THSD1 Thrombospondin type-1 domain-containing protein 1, Homo sapiens [Q9NS62]

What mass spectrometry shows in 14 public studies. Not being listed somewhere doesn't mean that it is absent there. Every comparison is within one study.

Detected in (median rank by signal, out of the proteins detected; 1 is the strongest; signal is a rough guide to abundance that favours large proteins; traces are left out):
lymphoma cell lines | no. 4700 of 9100 (1 study)
N/TERT-1 keratinocytes | no. 4300 of 6900 (1 study)
endothelial colony forming cells | no. 4900 of 8300 (1 study)
cardiac endothelial cells | no. 5300 of 8400 (1 study)
blood outgrowth endothelial cells | no. 5400 of 8300 (1 study)

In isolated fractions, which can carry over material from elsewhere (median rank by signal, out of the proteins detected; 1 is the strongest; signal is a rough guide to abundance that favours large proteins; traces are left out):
MIA PaCa-2 cells, cell surface | no. 180 of 1300 (1 study)
N/TERT keratinocytes, cell surface | no. 470 of 2800 (1 study)

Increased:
proliferative early-passage human IMR90 lung fibroblasts | Inflachromene (5 days) vs untreated | 2.1× (n=3)
immortalized human KM155C25 skeletal muscle satellite cells | differentiation day 1 (24 h) vs proliferating myoblasts (day -1) | 1.5× (n=3)
immortalized human KM155C25 skeletal muscle satellite cells | differentiation day 2 (48 h) vs proliferating myoblasts (day -1) | 1.6× (n=3)
immortalized human KM155C25 skeletal muscle satellite cells | differentiation day 3 (72 h) vs proliferating myoblasts (day -1) | 1.9× (n=3)
immortalized human KM155C25 skeletal muscle satellite cells | differentiation day 4 (96 h) vs proliferating myoblasts (day -1) | 2.1× (n=3)

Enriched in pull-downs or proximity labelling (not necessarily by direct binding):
BirA*-FLAG bait BioID streptavidin pull-downs from human Flp-In T-REx 293 cells | Kir2.1 wild-type BioID vs transmembrane control BioID | quantified only in Kir2.1 WT (n=3)
BirA*-FLAG bait BioID streptavidin pull-downs from human Flp-In T-REx 293 cells | Kir2.1 Δ314-315 mutant BioID vs transmembrane control BioID | quantified only in Kir2.1 mutant (n=3)

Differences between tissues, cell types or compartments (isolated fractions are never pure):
Homo sapiens A549 cells | late vs early endosomes, infected without amphotericin B | 2.4× lower (n=3)

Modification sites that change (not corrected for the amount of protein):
S458 phosphorylation (Q9NS62): human OVCAR5 ovarian cancer cells | cisplatin for 24 h vs untreated, V5 control cells | quantified only in V5 cisplatin 24h (n=4)
S463 phosphorylation (Q9NS62): human SW-480 colorectal adenocarcinoma cells | LB-100 (4 µM, 12 h) vs untreated | 1.7× lower (n=4)
S775 phosphorylation (Q9NS62): human PANC-1 pancreatic carcinoma cells | vvDD-IL2 vaccinia virus infection vs mock | 1.3× lower (n=4)
S791 phosphorylation (Q9NS62): human cardiac myocytes (HCM) in culture | 10% serum (10 min) vs untreated | 1.6× lower (n=4)
S791 phosphorylation (Q9NS62): human MIA PaCa-2 cells | 10% serum (10 min) vs untreated | 2.5× lower (n=4)